# Inter-alpha-trypsin inhibitor heavy chain H5 (Itih5), Mus musculus

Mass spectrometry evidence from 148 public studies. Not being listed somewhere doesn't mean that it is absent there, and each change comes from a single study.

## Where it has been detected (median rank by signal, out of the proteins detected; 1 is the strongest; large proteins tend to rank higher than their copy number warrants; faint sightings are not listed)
- dorsal root ganglion; rank 620 of 7900 (3 studies, 390 to 3200)
- cerebrospinal fluid; rank 260 of 1100 (7 studies, 180 to 430)
- gonadal adipose tissue; rank 660 of 6400 (1 study)
- Hepa 1-6 cells; rank 830 of 7800 (1 study)
- intestinal smooth muscle; rank 380 of 960 (1 study)
- sciatic nerve; rank 910 of 5500 (6 studies, 280 to 1200)
- stomach; rank 1100 of 7700 (3 studies, 1100 to 3000)
- thoracic aorta; rank 1200 of 7900 (1 study)
- visceral adipose tissue; rank 1100 of 6300 (2 studies, 890 to 1200)
- peripheral nerve; rank 740 of 2900 (1 study)
- epididymal white adipose tissue; rank 1100 of 4800 (5 studies, 520 to 1700)
- blood myeloid cells; rank 1200 of 6000 (1 study)
- cerebral microvessels; rank 790 of 2300 (1 study)
- nucleus pulposus; rank 1100 of 4300 (1 study)
- large intestine; rank 1500 of 7300 (1 study)
- colon (Mus musculus with Citrobacter rodentium); rank 1300 of 4700 (1 study)
- subcutaneous adipose tissue; rank 1700 of 6200 (2 studies, 950 to 2400)
- ovary; rank 1800 of 6900 (2 studies, 1500 to 2100)
- reprogrammed hepatocytes; rank 1400 of 3800 (1 study)
- tendon; rank 1400 of 3600 (1 study)
- gonadal white adipocytes; rank 2000 of 7600 (1 study)
- bone marrow neutrophils; rank 1500 of 4100 (2 studies, 920 to 2000)
- soleus muscle; rank 1800 of 4900 (4 studies, 920 to 3200)
- heart left ventricle; rank 1900 of 5100 (1 study)
- muscle-tendon junction; rank 1700 of 3400 (1 study)
- T-cell blasts; rank 1800 of 4100 (1 study)
- hepatoma cells; rank 2700 of 8600 (1 study)
- colon; rank 2500 of 7500 (5 studies, 1900 to 4000)
- adipose tissue; rank 2400 of 6500 (1 study)
- subcutaneous white adipose tissue; rank 2400 of 6100 (3 studies, 1000 to 2700)
- muscle; rank 1800 of 3500 (1 study)
- jejunum; rank 2700 of 7600 (2 studies, 2300 to 3100)
- colon epithelium (Mus musculus with Citrobacter rodentium); rank 2500 of 6300 (1 study)
- cardiac outflow tract; rank 2500 of 6200 (1 study)
- skeletal muscle; rank 2000 of 3700 (7 studies, 1500 to 4300)
- small intestine; rank 2500 of 6000 (2 studies, 2100 to 2900)
- gastrocnemius muscle; rank 2100 of 4100 (3 studies, 1100 to 3000)
- aortic root; rank 1600 of 2400 (1 study)
- kidney; rank 2600 of 5900 (15 studies, middle half 2100 to 3000)
- thalamus; rank 3200 of 8800 (1 study)
- quadriceps muscle; rank 2300 of 4700 (2 studies, 1300 to 3300)
- circle of Willis; rank 2200 of 4000 (1 study)
- distal colon; rank 2700 of 6000 (1 study)
- aorta; rank 2300 of 4400 (3 studies, 2200 to 2900)
- paw skin; rank 3000 of 6900 (2 studies, 2000 to 3900)
- cerebral cortex; rank 3100 of 7500 (2 studies, 1700 to 4500)
- forepaw; rank 2100 of 3500 (1 study)
- forearm bone; rank 2900 of 6400 (1 study)
- liver; rank 3100 of 7400 (6 studies, 1100 to 4300)
- brown adipose tissue; rank 2700 of 5300 (6 studies, 1800 to 3000)
- calvaria; rank 2600 of 4600 (1 study)
- intestinal epithelial cells; rank 3400 of 7300 (1 study)
- colon epithelial cells; rank 3400 of 7300 (2 studies, 2800 to 3900)
- pelvis; rank 3100 of 6100 (1 study)
- pancreas; rank 3500 of 7400 (2 studies, 3400 to 3500)
- femur; rank 3200 of 6200 (1 study)
- intestine; rank 3500 of 7600 (3 studies, 2300 to 4000)
- heart; rank 3100 of 5900 (7 studies, 2100 to 4500)
- submandibular gland; rank 2500 of 3900 (1 study)
- back skin; rank 2500 of 3600 (1 study)
- mammary xenograft tumor (Homo sapiens with Mus musculus); rank 3700 of 8100 (1 study)
- lung; rank 3700 of 7700 (4 studies, 1800 to 4500)
- cerebellum; rank 3500 of 6700 (4 studies, 2100 to 4700)
- cecum; rank 2800 of 4200 (1 study)
- diaphragm; rank 3400 of 6100 (1 study)
- lung neutrophils; rank 2900 of 4200 (1 study)
- brain; rank 3800 of 7100 (12 studies, middle half 3200 to 4300)
- striatum; rank 4000 of 7700 (2 studies, 3900 to 4100)
- left ventricle; rank 3200 of 5000 (2 studies, 3100 to 3300)
- bone marrow; rank 4000 of 7600 (2 studies, 2800 to 5100)
- proximal colon; rank 3600 of 5900 (1 study)
- hypothalamus; rank 4100 of 6700 (4 studies, 3700 to 4400)
- hippocampus; rank 3900 of 5900 (6 studies, 1900 to 4800)
- ileum; rank 4200 of 6100 (1 study)
- testis; rank 5100 of 8600 (3 studies, 4200 to 5700)

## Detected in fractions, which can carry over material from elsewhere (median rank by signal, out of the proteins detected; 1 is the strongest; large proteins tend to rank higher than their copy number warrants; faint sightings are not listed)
- cortical cultures, culture medium; rank 420 of 2500 (1 study)
- urinary bladder, integral membranes; rank 390 of 1800 (1 study)
- astrocytes, culture medium; rank 730 of 3400 (1 study)
- spinal cord, insoluble fraction; rank 920 of 3800 (1 study)
- gonadal white adipocytes, culture medium; rank 1200 of 6900 (1 study)

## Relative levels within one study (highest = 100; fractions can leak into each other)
- kidney 100, brain 47, liver 26
- intestinal smooth muscle 100, intestinal crypt (Paneth cell-enriched) 24, intestinal villus 18
- kidney 100, brain 67, liver 43
- gonadal adipose tissue 100, subcutaneous white adipose tissue 59, stomach 52, kidney 36, down to liver 4
- dorsal root ganglion 100, sciatic nerve 77, dorsal spinal cord 35, paw skin 22

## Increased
- adipocyte-derived extracellular vesicles from epididymal white adipose tissue of male C57BL/6J mice, isolated by ultracentrifugation | obese vs lean mice, ultracentrifugation-isolated AdEVs | 2.1x (n=4)
- brain of C57BL/6J mice | 4 weeks vs 1 week of age | 1.6x (n=9)
- interscapular brown adipose tissue of mice | high-fat diet vs normal chow diet | 1.7x (n=4)
- cecum of adult female C57BL/6J mice | germ-free vs conventional microbiota | 3.3x (n=7)
- heart tissue of mice | heterozygous Chchd10 mutant knock-in vs wild type | 1.6x (n=4)
- hearts of mice | Rbm20-R636Q homozygous (DCM) vs wild type, both given PBS | 1.5x (n=4)
- NP-40 soluble fraction of left ventricles of 14-17 week old mice | Rbm20 P635L knock-in vs wild type | 1.5x (n=6)
- NP-40 soluble fraction of left ventricles of 14-17 week old mice | Rbm20 R636Q knock-in vs wild type | 1.6x (n=6)
- inguinal white adipose tissue of adult male C57BL/6J mice | high-fat diet-induced obesity vs chow-fed control | 1.6x (n=5)
- kidney of C57BL/6J mice | 4 weeks vs 1 week of age | 1.9x (n=10)
- livers of adult female mice after 24 h fasting | hepatocyte Tsc1 knockout vs wild type | 1.6x (n=4)
- livers of adult female mice after 24 h fasting | hepatocyte Tsc1 knockout with RagA GTP vs wild type | 1.9x (n=4)
- 24 h urine collections from adult LRP2(fl/fl);apoE-Cre mice | proximal tubule megalin deletion vs Cre-negative control, before cardiac arrest and CPR | 9.5x (n=2)

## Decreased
- membrane fraction of bone marrow cells from INR leukemic mice co-cultured with bone marrow endothelial cells | Compound 27 Elovl1 inhibitor (7 days) vs vehicle | 2.1x (n=3)
- primary CD4+ T cells from mice transduced with an empty vector | CD3/CD28 activation for 24 h vs non-stimulated, empty vector | 2.5x (n=4)
- primary CD4+ T cells from mice transduced with an empty vector | CD3/CD28 activation for 48 h vs non-stimulated, empty vector | 1.9x (n=4)
- EpCAM+ colonic epithelial cells sorted from distal colon of C57BL/6 mice | wild-type C. rodentium-attached cells (6 dpi) vs uninfected | 1.4x (n=3)
- EpCAM+ colonic epithelial cells sorted from distal colon of C57BL/6 mice | C. rodentium-attached vs non-attached cells, wild-type infection at 6 dpi | 1.4x (n=3)
- epididymal visceral white adipose tissue of mice | 8 weeks high-fat diet vs 8 weeks regular chow | 9.9x (n=5)
- epididymal visceral white adipose tissue of mice | 4 weeks high-fat diet then 4 weeks chow vs 8 weeks regular chow | 9.4x (n=5)
- medium conditioned for 24 h by gonadal white adipose tissue adipocytes from high-fat-diet-fed mice | medium from Atg7 knockout adipocytes vs medium from wild type adipocytes, both on high-fat diet | 2.7x (n=4)
- intestinal epithelial cells isolated from the colon of mice | wild-type Citrobacter rodentium infection vs uninfected | 1.6x (n=2)
- sciatic nerve of C57BL/6J mice | 14-week-old vs 4-week-old females | 1.6x (n=3)
- back skin of adult mice | imiquimod with vehicle gel vs vehicle gel only | 1.7x (n=6)
- spleen of C57BL/6J mice | 4 weeks vs 1 week of age | 2.9x (n=10)
- subcutaneous white adipose tissue of male C57BL/6J mice | cold (5 °C) vs thermoneutral (30 °C), 3 weeks | 1.7x (n=5)

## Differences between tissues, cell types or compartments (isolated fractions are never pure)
- Mus musculus | brain capillary fraction vs whole brain lysate | 7.8x higher (n=4)
- Mus musculus | distal vs proximal colon epithelium | 2.5x higher (n=4)
- Mus musculus | dorsal spinal cord vs dorsal root ganglia | 2.7x lower (n=6)
- laser-capture microdissected regions of mouse small intestine | crypt region (Paneth cell-enriched) vs smooth muscle | 4x lower (n=3)
- Mus musculus | kidney vs brain | 2.1x higher (n=2)
- Mus musculus | kidney vs brain | 1.5x higher (n=2)
- Mus musculus nuclear extract | kidney vs liver, ZT7 | 5.8x higher (n=3)
- Mus musculus nuclear extract | kidney vs liver, ZT10 | quantified only in Kidney ZT10 (n=3)
- Mus musculus | liver vs brain | 1.8x lower (n=2)
- Mus musculus | liver vs brain | 1.5x lower (n=2)
- Mus musculus T-cell blasts | TIS vs parental cell lysate | 2x higher (n=3)